== Danio rerio fth1a, Ferritin [Q9DDT0] ==

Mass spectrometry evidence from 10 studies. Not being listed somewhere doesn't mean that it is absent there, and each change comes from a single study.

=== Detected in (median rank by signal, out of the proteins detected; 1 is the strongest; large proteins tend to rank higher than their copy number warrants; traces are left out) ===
gastrointestinal tract: #190 of 1700 (1 study)
embryo: #330 of 3800 (1 study)
larval trunk: #480 of 5700 (1 study)
gut: #260 of 480 (1 study)
eye: #740 of 2700 (1 study)
endothelial cells: #630 of 2000 (1 study)
liver: #1100 of 5200 (1 study)
sperm: #2000 of 4700 (1 study)
atrium: #3600 of 5300 (1 study)

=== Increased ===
day 28 (late stationary phase) vs day 4 (early exponential phase) [zebrafish PAC2 embryonic cell line cultured cells]: quantified only in day 28 (n=3)